== Bos taurus PPA1 – Inorganic pyrophosphatase [P37980] ==

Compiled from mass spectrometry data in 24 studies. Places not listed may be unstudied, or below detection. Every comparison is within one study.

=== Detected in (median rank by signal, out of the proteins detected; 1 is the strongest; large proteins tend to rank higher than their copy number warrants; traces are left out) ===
peripheral blood lymphocytes  rank 260 of 1900 (1 study)
vitreous humor  rank 220 of 1200 (1 study)
rumen wall  rank 160 of 560 (1 study)
oocytes  rank 200 of 840 (1 study)
liver  rank 190 of 720 (1 study)
rumen epithelium  rank 460 of 3000 (1 study)
testis  rank 600 of 4400 (1 study)
anterior pituitary  rank 590 of 3800 (1 study)
soft palate epithelial cells (Bos taurus with Foot-and-mouth disease virus)  rank 480 of 2400 (1 study)
arcuate nucleus  rank 660 of 4300 (1 study)
granulosa cells  rank 810 of 4100 (1 study)
blastocyst  rank 650 of 2300 (1 study)
corpus luteum  rank 590 of 1700 (1 study)
myoblasts  rank 1100 of 4800 (1 study)
submandibular gland  rank 910 of 3100 (1 study)
cerebral cortex  rank 620 of 1200 (1 study)
embryo  rank 830 of 1700 (1 study)
endometrial epithelial cells  rank 1000 of 1700 (1 study)
MDBK cells (Bos taurus with Caprine alphaherpesvirus 1)  rank 1400 of 3100 (1 study)
cumulus cells  rank 1200 of 2100 (1 study)
kidney  rank 1900 of 5200 (1 study)
4-6 cell embryo  rank 1100 of 1600 (1 study)
MDBK cells  rank 1600 of 3100 (1 study)

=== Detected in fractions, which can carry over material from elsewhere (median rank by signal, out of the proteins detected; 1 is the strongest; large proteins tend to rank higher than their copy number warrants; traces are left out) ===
milk, extracellular vesicles  rank 100 of 500 (1 study)
vitreous humor, extracellular vesicles  rank 150 of 970 (1 study)
BL20 cells, extracellular vesicles (Bos taurus with Theileria annulata)  rank 200 of 810 (1 study)
rod outer segments, membranes  rank 670 of 2900 (1 study)

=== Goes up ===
pokeweed mitogen (48 h) vs unstimulated, in BNP immune deviant cows — peripheral blood lymphocytes of cows whose calves had bovine neonatal pancytopenia (immune deviant phenotype) — 4.5-fold (n=2)

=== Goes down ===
conventional differentiation medium vs undifferentiated myoblasts in myoblast medium — primary bovine myoblast lines derived from skeletal muscle and expanded in culture — 1.4-fold (n=2)